== Sus scrofa XP_005657046.1 (fructose-bisphosphate aldolase C isoform X1) ==

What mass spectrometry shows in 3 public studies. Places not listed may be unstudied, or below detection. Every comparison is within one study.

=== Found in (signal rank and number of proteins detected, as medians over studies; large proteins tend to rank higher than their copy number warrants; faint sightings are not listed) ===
- biceps femoris muscle — rank 49 of 910 (1 study)
- triceps brachii muscle — rank 51 of 950 (1 study)
- skeletal muscle — rank 110 of 1800 (2 studies, 70 to 140)
- skeletal muscle (thigh) — rank 110 of 1700 (1 study)
- skeletal muscle (upper arm) — rank 110 of 1600 (1 study)
- heart — rank 270 of 1300 (2 studies, 230 to 310)
- muscle satellite cells — rank 410 of 2700 (1 study)

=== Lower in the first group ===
- DMD exon 52 deletion vs wild type, younger than 1 week [skeletal muscle of domestic pigs]: 2.1x (n=4)